== Chlamydomonas reinhardtii NADPH:adrenodoxin oxidoreductase, mitochondrial (CHLRE_13g562550v5) ==

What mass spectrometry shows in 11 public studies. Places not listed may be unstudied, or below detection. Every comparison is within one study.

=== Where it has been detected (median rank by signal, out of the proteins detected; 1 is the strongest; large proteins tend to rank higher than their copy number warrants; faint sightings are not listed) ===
cultured cells | rank 1300 of 2600 (9 studies, middle half 1100 to 1500)

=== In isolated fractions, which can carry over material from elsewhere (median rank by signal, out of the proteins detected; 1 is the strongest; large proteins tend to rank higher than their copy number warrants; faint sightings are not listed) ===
cultured cells, mitochondria | rank 100 of 600 (1 study)

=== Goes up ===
Chlamydomonas reinhardtii CC-4349 cells grown photoautotrophically | very low CO2 (24 h) vs high CO2, in wild type | 2.3x (n=6)
Chlamydomonas reinhardtii CC-4349 cells grown photoautotrophically | very low CO2 (24 h) vs high CO2, in CP12 deletion mutant | 1.8x (n=6)